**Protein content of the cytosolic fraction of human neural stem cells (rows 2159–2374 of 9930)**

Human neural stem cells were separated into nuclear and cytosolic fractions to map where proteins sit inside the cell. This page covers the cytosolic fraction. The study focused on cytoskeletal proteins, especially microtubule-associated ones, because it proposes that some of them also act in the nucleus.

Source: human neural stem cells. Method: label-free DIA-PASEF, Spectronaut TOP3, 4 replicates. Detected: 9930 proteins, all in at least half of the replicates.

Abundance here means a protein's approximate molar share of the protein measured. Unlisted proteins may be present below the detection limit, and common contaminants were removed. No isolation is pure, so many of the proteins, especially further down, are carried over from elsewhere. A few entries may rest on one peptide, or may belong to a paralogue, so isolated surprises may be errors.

| rank | gene name | name | share (ppm) | annotated in |
| --- | --- | --- | --- | --- |
| 2159 | MTX1 | Metaxin-1 | 93 | membrane and mitochondrion |
| 2160 | NHP2 | H/ACA ribonucleoprotein complex subunit 2 | 93 | nucleus and nucleolus |
| 2161 | PDXK | Pyridoxal kinase | 93 | cytoplasm and cytosol |
| 2162 | MTA2 | Metastasis-associated protein MTA2 | 93 | nucleus |
| 2163 | PES1 | Pescadillo homolog | 92 | nucleus and nucleolus |
| 2164 | TWF2 | Twinfilin-2 | 92 | cytoplasm and cytoskeleton |
| 2165 | MRPS2 | Small ribosomal subunit protein uS2m | 92 | mitochondrion |
| 2166 | GALNT10 | Polypeptide N-acetylgalactosaminyltransferase 10 | 92 | Golgi |
| 2167 | UTP3 | Something about silencing protein 10 | 92 | nucleus and nucleolus |
| 2168 | THNSL1 | Threonine synthase-like 1 | 92 |  |
| 2169 | NUP58 | Nucleoporin p58/p45 | 92 | nucleus and nuclear pore complex |
| 2170 | ERCC2 | General transcription and DNA repair factor IIH helicase subunit XPD | 92 | nucleus and cytoplasm |
| 2171 | UBE2Z | Ubiquitin-conjugating enzyme E2 Z | 92 | cytoplasm and nucleus |
| 2172 | ELP3 | Elongator complex protein 3 | 92 | cytoplasm and nucleus |
| 2173 | PTK2 | Focal adhesion kinase 1 | 92 | cell junction and focal adhesion |
| 2174 | GRWD1 | Glutamate-rich WD repeat-containing protein 1 | 92 | nucleus and nucleolus |
| 2175 | ARHGAP21 | Rho GTPase-activating protein 21 | 92 | Golgi and cell junction |
| 2176 | CDK9 | Cyclin-dependent kinase 9 | 92 | nucleus and cytoplasm |
| 2177 | SLC4A1AP | Kanadaptin | 92 | nucleus and cytoplasm |
| 2178 | RABL6 | Rab-like protein 6 | 92 | cytoplasm and nucleus |
| 2179 | MRPL46 | Large ribosomal subunit protein mL46 | 92 | mitochondrion |
| 2180 | GRB2 | Growth factor receptor-bound protein 2 | 92 | nucleus and cytoplasm |
| 2181 | DCAF1 | DDB1- and CUL4-associated factor 1 | 91 | cytoplasm and nucleus |
| 2182 | NFRKB | Nuclear factor related to kappa-B-binding protein | 91 | nucleus |
| 2183 | RRP12 | RRP12-like protein | 91 | nucleus and nucleolus |
| 2184 | NUP50 | Nuclear pore complex protein Nup50 | 91 | nucleus and nuclear pore complex |
| 2185 | ANKFY1 | Rabankyrin-5 | 91 | cytoplasm and endosome membrane |
| 2186 | PTGR1 | Prostaglandin reductase 1 | 91 | cytoplasm |
| 2187 | CKMT1A | Creatine kinase U-type, mitochondrial | 91 | mitochondrion |
| 2188 | PKN2 | Serine/threonine-protein kinase N2 | 91 | cytoplasm and nucleus |
| 2189 | SUMF2 | Inactive C-alpha-formylglycine-generating enzyme 2 | 91 | endoplasmic reticulum |
| 2190 | SYPL1 | Synaptophysin-like protein 1 | 91 | cytoplasmic vesicle membrane and melanosome |
| 2191 | FOCAD | Focadhesin | 91 | cell junction and focal adhesion |
| 2192 | YTHDF3 | YTH domain-containing family protein 3 | 91 | cytoplasm and cytosol |
| 2193 | DCTN3 | Dynactin subunit 3 | 91 | cytoplasm and cytoskeleton |
| 2194 | NIF3L1 | NIF3-like protein 1 | 91 | cytoplasm and nucleus |
| 2195 | HIGD2A | HIG1 domain family member 2A, mitochondrial | 91 | mitochondrion |
| 2196 | MRPS6 | Small ribosomal subunit protein bS6m | 91 | mitochondrion |
| 2197 | SEPTIN8 | Septin-8 | 91 | cytoplasm and cytoskeleton |
| 2198 | PRKAR2B | cAMP-dependent protein kinase type II-beta regulatory subunit | 91 | cytoplasm and cell membrane |
| 2199 | POLR2G | DNA-directed RNA polymerase II subunit RPB7 | 90 | nucleus |
| 2200 | BPNT1 | 3'(2'),5'-bisphosphate nucleotidase 1 | 90 |  |
| 2201 | ELP1 | Elongator complex protein 1 | 90 | cytoplasm and nucleus |
| 2202 | ATP6V0D1 | V-type proton ATPase subunit d 1 | 90 | membrane and lysosome |
| 2203 | ARPC5 | Actin-related protein 2/3 complex subunit 5 | 90 | cytoplasm and cytoskeleton |
| 2204 | MYO1C | Unconventional myosin-Ic | 90 | cytoplasm and nucleus |
| 2205 | ERI3 | ERI1 exoribonuclease 3 | 90 |  |
| 2206 | YARS2 | Tyrosine--tRNA ligase, mitochondrial | 90 | mitochondrion |
| 2207 | INTS1 | Integrator complex subunit 1 | 90 | nucleus |
| 2208 | TBK1 | Serine/threonine-protein kinase TBK1 | 90 | cytoplasm |
| 2209 | MAP2K2 | Dual specificity mitogen-activated protein kinase kinase 2 | 90 | cytoplasm and membrane |
| 2210 | FNDC3A | Fibronectin type-III domain-containing protein 3A | 90 | Golgi |
| 2211 | MAN2B1 | Lysosomal alpha-mannosidase | 90 | lysosome |
| 2212 | GTPBP4 | GTP-binding protein 4 | 90 | nucleus and nucleolus |
| 2213 | DCAKD | Dephospho-CoA kinase domain-containing protein | 90 |  |
| 2214 | PAAT | ATPase PAAT | 90 | cytoplasm and mitochondrion |
| 2215 | ATG5 | Autophagy protein 5 | 90 | cytoplasm and preautophagosomal structure membrane |
| 2216 | SYAP1 | Synapse-associated protein 1 | 90 | cytoplasm and perinuclear region |
| 2217 | SQLE | Squalene monooxygenase | 90 | microsome membrane and endoplasmic reticulum |
| 2218 | XRCC1 | DNA repair protein XRCC1 | 89 | nucleus and chromosome |
| 2219 | DNAJB2 | DnaJ homolog subfamily B member 2 | 89 | cytoplasm and nucleus |
| 2220 | HEBP2 | Heme-binding protein 2 | 89 | cytoplasm and mitochondrion |
| 2221 | GEMIN5 | Gem-associated protein 5 | 89 | nucleus and nucleoplasm |
| 2222 | ZCCHC8 | Zinc finger CCHC domain-containing protein 8 | 89 | nucleus and nucleoplasm |
| 2223 | LIG3 | DNA ligase 3 | 89 | mitochondrion and nucleus |
| 2224 | RBM27 | RNA-binding protein 27 | 89 | cytoplasm and nucleus |
| 2225 | RAD50 | DNA repair protein RAD50 | 89 | nucleus and chromosome |
| 2226 | EIF4G3 | Eukaryotic translation initiation factor 4 gamma 3 | 89 |  |
| 2227 | NDUFS7 | NADH dehydrogenase [ubiquinone] iron-sulfur protein 7, mitochondrial | 89 | mitochondrion |
| 2228 | TOMM5 | Mitochondrial import receptor subunit TOM5 homolog | 89 | mitochondrion |
| 2229 | EXOC7 | Exocyst complex component 7 | 89 | cytoplasm and cytosol |
| 2230 | MRPS9 | Small ribosomal subunit protein uS9m | 89 | mitochondrion |
| 2231 | KPNA1 | Importin subunit alpha-5 | 89 | cytoplasm and nucleus |
| 2232 | DYNLT1 | Dynein light chain Tctex-type 1 | 89 | Golgi and cytoplasm |
| 2233 | TARS2 | Threonine--tRNA ligase, mitochondrial | 89 | mitochondrion |
| 2234 | THYN1 | Thymocyte nuclear protein 1 | 89 | nucleus |
| 2235 | IPO8 | Importin-8 | 89 | cytoplasm and nucleus |
| 2236 | HELLS | Lymphoid-specific helicase | 89 | nucleus |
| 2237 | HMMR | Hyaluronan mediated motility receptor | 89 | cell surface and cytoplasm |
| 2238 | STAM | Signal transducing adapter molecule 1 | 89 | cytoplasm and early endosome membrane |
| 2239 | SACM1L | Phosphatidylinositol-3-phosphatase SAC1 | 88 | endoplasmic reticulum and Golgi |
| 2240 | MED23 | Mediator of RNA polymerase II transcription subunit 23 | 88 | nucleus |
| 2241 | PDE6D | Retinal rod rhodopsin-sensitive cGMP 3',5'-cyclic phosphodiesterase subunit delta | 88 | cytoplasm and cytosol |
| 2242 | THOC1 | THO complex subunit 1 | 88 | nucleus and nucleoplasm |
| 2243 | PCK2 | Phosphoenolpyruvate carboxykinase [GTP], mitochondrial | 88 | mitochondrion |
| 2244 | TJP2 | Tight junction protein 2 | 88 | cell junction and adherens junction |
| 2245 | OGFOD1 | Prolyl 3-hydroxylase OGFOD1 | 88 | cytoplasm and nucleus |
| 2246 | SUOX | Sulfite oxidase, mitochondrial | 88 | mitochondrion |
| 2247 | SEC61G | Protein transport protein Sec61 subunit gamma | 88 | endoplasmic reticulum |
| 2248 | CNOT11 | CCR4-NOT transcription complex subunit 11 | 88 | cytoplasm and nucleus |
| 2249 | ZFYVE26 | Zinc finger FYVE domain-containing protein 26 | 88 | cytoplasm and cytoskeleton |
| 2250 | AP2S1 | AP-2 complex subunit sigma | 88 | cell membrane and membrane |
| 2251 | C12orf57 | Protein C10 | 88 | cytoplasm |
| 2252 | ATAD1 | Outer mitochondrial transmembrane helix translocase | 88 | mitochondrion and peroxisome |
| 2253 | GCLC | Glutamate--cysteine ligase catalytic subunit | 88 |  |
| 2254 | HDAC2 | Histone deacetylase 2 | 88 | nucleus and cytoplasm |
| 2255 | FIP1L1 | Pre-mRNA 3'-end-processing factor FIP1 | 88 | nucleus |
| 2256 | GBF1 | Golgi-specific brefeldin A-resistance guanine nucleotide exchange factor 1 | 87 | Golgi and endoplasmic reticulum |
| 2257 | MTHFD2 | Bifunctional methylenetetrahydrofolate dehydrogenase/cyclohydrolase, mitochondrial | 87 | mitochondrion |
| 2258 | NOC2L | Nucleolar complex protein 2 homolog | 87 | nucleus and nucleoplasm |
| 2259 | PTPRZ1 | Receptor-type tyrosine-protein phosphatase zeta | 87 | cell membrane and secreted |
| 2260 | DCAF15 | DDB1- and CUL4-associated factor 15 | 87 |  |
| 2261 | TPM2 | Tropomyosin beta chain | 87 | cytoplasm and cytoskeleton |
| 2262 | PPP6R3 | Serine/threonine-protein phosphatase 6 regulatory subunit 3 | 87 | cytoplasm and nucleus |
| 2263 | SIRT5 | NAD-dependent protein deacylase sirtuin-5, mitochondrial | 87 | mitochondrion and cytoplasm |
| 2264 | MTERF3 | Transcription termination factor 3, mitochondrial | 87 | mitochondrion |
| 2265 | LANCL2 | LanC-like protein 2 | 87 | nucleus and cytoplasm |
| 2266 | DICER1 | Endoribonuclease Dicer | 87 | cytoplasm and perinuclear region |
| 2267 | TJP1 | Tight junction protein 1 | 87 | cell membrane and cell junction |
| 2268 | PHAX | Phosphorylated adapter RNA export protein | 87 | nucleus and nucleoplasm |
| 2269 | PRDM16 | Histone-lysine N-methyltransferase PRDM16 | 87 | nucleus and cytoplasm |
| 2270 | RUFY3 | Protein RUFY3 | 87 | cytoplasm and endomembrane system |
| 2271 | EIF2B1 | Translation initiation factor eIF2B subunit alpha | 87 | cytoplasm and cytosol |
| 2272 | APPL1 | DCC-interacting protein 13-alpha | 87 | early endosome membrane and nucleus |
| 2273 | TMEM43 | Transmembrane protein 43 | 87 | endoplasmic reticulum and nucleus |
| 2274 | POGK | Pogo transposable element with KRAB domain | 86 | nucleus |
| 2275 | PDLIM5 | PDZ and LIM domain protein 5 | 86 | postsynaptic density and presynapse |
| 2276 | CHEK2 | Serine/threonine-protein kinase Chk2 | 86 | nucleus and pml body |
| 2277 | ZZEF1 | Zinc finger ZZ-type and EF-hand domain-containing protein 1 | 86 |  |
| 2278 | BORCS5 | BLOC-1-related complex subunit 5 | 86 | lysosome |
| 2279 | EIF3C | Eukaryotic translation initiation factor 3 subunit C | 86 | cytoplasm |
| 2280 | GYS1 | Glycogen [starch] synthase, muscle | 86 |  |
| 2281 | MED16 | Mediator of RNA polymerase II transcription subunit 16 | 86 | nucleus |
| 2282 | MTNAP1 | Mitochondrial nucleoid-associated protein 1 | 86 | mitochondrion |
| 2283 | SSBP3 | Single-stranded DNA-binding protein 3 | 86 | nucleus |
| 2284 | MBOAT7 | Membrane-bound acylglycerophosphatidylinositol O-acyltransferase MBOAT7 | 86 | endoplasmic reticulum |
| 2285 | NELFCD | Negative elongation factor C/D | 86 | nucleus |
| 2286 | SERPINB6 | Serpin B6 | 86 | cytoplasm |
| 2287 | NDUFA8 | NADH dehydrogenase [ubiquinone] 1 alpha subcomplex subunit 8 | 86 | mitochondrion |
| 2288 | TATDN1 | Deoxyribonuclease TATDN1 | 86 | nucleus |
| 2289 | RASA1 | Ras GTPase-activating protein 1 | 86 | cytoplasm |
| 2290 | BROX | BRO1 domain-containing protein BROX | 86 | nucleus |
| 2291 | LSM8 | U6 snRNA-associated Sm-like protein LSm8 | 86 | nucleus |
| 2292 | RER1 | Protein RER1 | 86 | Golgi |
| 2293 | TMX4 | Thioredoxin-related transmembrane protein 4 | 86 | nucleus and endoplasmic reticulum |
| 2294 | TRIM33 | E3 ubiquitin-protein ligase TRIM33 | 86 | nucleus |
| 2295 | RANBP9 | Ran-binding protein 9 | 86 | cytoplasm and nucleus |
| 2296 | CTH | Cystathionine gamma-lyase | 86 | cytoplasm |
| 2297 | PUS1 | Pseudouridylate synthase 1 homolog | 86 | mitochondrion and nucleus |
| 2298 | PFDN4 | Prefoldin subunit 4 | 86 | nucleus and cytoplasm |
| 2299 | AMPH | Amphiphysin | 85 | cytoplasmic vesicle and secretory vesicle |
| 2300 | NUF2 | Kinetochore protein Nuf2 | 85 | nucleus and chromosome |
| 2301 | LMNB2 | Lamin-B2 | 85 | nucleus |
| 2302 | HDAC6 | Protein deacetylase HDAC6 | 85 | cytoplasm and cytoskeleton |
| 2303 | RAD54L2 | Helicase ARIP4 | 85 | nucleus |
| 2304 | CMBL | Carboxymethylenebutenolidase homolog | 85 | cytoplasm and cytosol |
| 2305 | TM9SF4 | Transmembrane 9 superfamily member 4 | 85 | membrane and Golgi |
| 2306 | ATAT1 | Alpha-tubulin N-acetyltransferase 1 | 85 | cytoplasm and membrane |
| 2307 | GLYR1 | Cytokine-like nuclear factor N-PAC | 85 | nucleus and chromosome |
| 2308 | PTPN12 | Tyrosine-protein phosphatase non-receptor type 12 | 85 | cytoplasm and cell junction |
| 2309 | PIR | Pirin | 85 | nucleus and cytoplasm |
| 2310 | FUBP3 | Far upstream element-binding protein 3 | 85 | nucleus |
| 2311 | TRIM2 | Tripartite motif-containing protein 2 | 85 | cytoplasm |
| 2312 | CDC34 | Ubiquitin-conjugating enzyme E2 R1 | 85 | cytoplasm and nucleus |
| 2313 | ATP6V1F | V-type proton ATPase subunit F | 85 | cytoplasmic vesicle and secretory vesicle |
| 2314 | MAP1A | Microtubule-associated protein 1A | 85 | cytoplasm and cytoskeleton |
| 2315 | IRF2BP1 | Interferon regulatory factor 2-binding protein 1 | 85 | nucleus |
| 2316 | LCLAT1 | Lysocardiolipin acyltransferase 1 | 85 | endoplasmic reticulum |
| 2317 | PPM1A | Protein phosphatase 1A | 85 | nucleus and cytoplasm |
| 2318 | ANKRD17 | Ankyrin repeat domain-containing protein 17 | 85 | cytoplasm and nucleus |
| 2319 | MRPL34 | Large ribosomal subunit protein bL34m | 85 | mitochondrion |
| 2320 | TTC13 | Tetratricopeptide repeat protein 13 | 85 |  |
| 2321 | LSAMP | Limbic system-associated membrane protein | 85 | cell membrane |
| 2322 | PTPN23 | Tyrosine-protein phosphatase non-receptor type 23 | 85 | nucleus and cytoplasm |
| 2323 | RHOG | Rho-related GTP-binding protein RhoG | 85 | cell membrane |
| 2324 | RBM15 | RNA-binding protein 15 | 85 | nucleus and nucleoplasm |
| 2325 | CD59 | CD59 glycoprotein | 85 | cell membrane and secreted |
| 2326 | USP9X | Ubiquitin carboxyl-terminal hydrolase 9X | 85 | cytoplasm and cytosol |
| 2327 | SIN3A | Paired amphipathic helix protein Sin3a | 84 | nucleus and nucleolus |
| 2328 | GATM | Glycine amidinotransferase, mitochondrial | 84 | mitochondrion and cytoplasm |
| 2329 | MRPL28 | Large ribosomal subunit protein bL28m | 84 | mitochondrion |
| 2330 | DDX28 | Probable ATP-dependent RNA helicase DDX28 | 84 | nucleus and mitochondrion |
| 2331 | USP24 | Ubiquitin carboxyl-terminal hydrolase 24 | 84 |  |
| 2332 | TRRAP | Transformation/transcription domain-associated protein | 84 | nucleus |
| 2333 | DCX | Neuronal migration protein doublecortin | 84 | cytoplasm and cell projection |
| 2334 | MIA3 | Transport and Golgi organization protein 1 homolog | 84 | endoplasmic reticulum |
| 2335 | GINS1 | DNA replication complex GINS protein PSF1 | 84 | nucleus and chromosome |
| 2336 | TAF7 | Transcription initiation factor TFIID subunit 7 | 84 | nucleus |
| 2337 | ARMC1 | Armadillo repeat-containing protein 1 | 84 | cytoplasm and mitochondrion |
| 2338 | ANKMY2 | Ankyrin repeat and MYND domain-containing protein 2 | 84 | cell projection and cilium |
| 2339 | PURB | Transcriptional regulator protein Pur-beta | 84 | nucleus |
| 2340 | TMCO1 | Calcium load-activated calcium channel | 84 | endoplasmic reticulum and Golgi |
| 2341 | PON2 | Serum paraoxonase/arylesterase 2 | 84 | membrane |
| 2342 | UBE2R2 | Ubiquitin-conjugating enzyme E2 R2 | 84 |  |
| 2343 | HSD17B8 | (3R)-3-hydroxyacyl-CoA dehydrogenase | 84 | mitochondrion |
| 2344 | MRPL58 | Large ribosomal subunit protein mL62 | 84 | mitochondrion |
| 2345 | MRPL40 | Large ribosomal subunit protein mL40 | 84 | mitochondrion |
| 2346 | NRBP1 | Nuclear receptor-binding protein | 84 | cytoplasm and cell cortex |
| 2347 | USP28 | Ubiquitin carboxyl-terminal hydrolase 28 | 84 | nucleus and nucleoplasm |
| 2348 | ZMPSTE24 | CAAX prenyl protease 1 homolog | 84 | endoplasmic reticulum and nucleus |
| 2349 | NCOA5 | Nuclear receptor coactivator 5 | 84 | nucleus |
| 2350 | PPP3CA | Protein phosphatase 3 catalytic subunit alpha | 84 | cytoplasm and cell membrane |
| 2351 | BRIP1 | Fanconi anemia group J protein | 84 | nucleus and cytoplasm |
| 2352 | SMCHD1 | Structural maintenance of chromosomes flexible hinge domain-containing protein 1 | 84 | chromosome |
| 2353 | NOP9 | Nucleolar protein 9 | 84 |  |
| 2354 | C5orf22 | UPF0489 protein C5orf22 | 84 |  |
| 2355 | EPS15 | Epidermal growth factor receptor substrate 15 | 84 | cytoplasm and cell membrane |
| 2356 | CKAP5 | Cytoskeleton-associated protein 5 | 84 | cytoplasm and cytoskeleton |
| 2357 | PIN4 | Peptidyl-prolyl cis-trans isomerase NIMA-interacting 4 | 83 | nucleus and nucleolus |
| 2358 | ABCF2 | ATP-binding cassette sub-family F member 2 | 83 |  |
| 2359 | METTL3 | N(6)-adenosine-methyltransferase catalytic subunit METTL3 | 83 | nucleus and cytoplasm |
| 2360 | ARFGAP2 | ADP-ribosylation factor GTPase-activating protein 2 | 83 | cytoplasm and Golgi |
| 2361 | ALOX5 | Polyunsaturated fatty acid 5-lipoxygenase | 83 | cytoplasm and nucleus |
| 2362 | HMBS | Porphobilinogen deaminase | 83 | cytoplasm and cytosol |
| 2363 | MRPL2 | Large ribosomal subunit protein uL2m | 83 | mitochondrion |
| 2364 | KIF21A | Kinesin-like protein KIF21A | 83 | cytoplasm and cytoskeleton |
| 2365 | UNC45A | Protein unc-45 homolog A | 83 | cytoplasm and perinuclear region |
| 2366 | SEPTIN6 | Septin-6 | 83 | cytoplasm and cytoskeleton |
| 2367 | TCAF1 | TRPM8 channel-associated factor 1 | 83 | cell membrane |
| 2368 | DLK1 | Protein delta homolog 1 | 83 | membrane and cytoplasm |
| 2369 | MRPS18A | Large ribosomal subunit protein mL66 | 83 | mitochondrion |
| 2370 | PPIP5K2 | Inositol hexakisphosphate and diphosphoinositol-pentakisphosphate kinase 2 | 83 | cytoplasm and cytosol |
| 2371 | HDGFL2 | Hepatoma-derived growth factor-related protein 2 | 83 | nucleus and cytoplasm |
| 2372 | PRPF40A | Pre-mRNA-processing factor 40 homolog A | 83 | nucleus |
| 2373 | METTL14 | N(6)-adenosine-methyltransferase non-catalytic subunit METTL14 | 83 | nucleus |
| 2374 | MORC2 | ATPase MORC2 | 83 | nucleus and cytoplasm |